== LOC_Os03g20630 14 kDa zinc-binding protein, putative, expressed, Oryza sativa ==

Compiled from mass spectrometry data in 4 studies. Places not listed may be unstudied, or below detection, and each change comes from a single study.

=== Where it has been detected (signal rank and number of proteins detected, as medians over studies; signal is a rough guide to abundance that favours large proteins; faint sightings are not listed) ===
- seedling | no. 910 of 4200 (1 study)
- leaf (Oryza sativa with Magnaporthe oryzae) | no. 850 of 2300 (1 study)
- leaf | no. 1600 of 4500 (2 studies, 340 to 2800)
- shoot (Oryza sativa with Rhizoctonia solani) | no. 1600 of 4300 (1 study)
- shoot | no. 1700 of 4300 (1 study)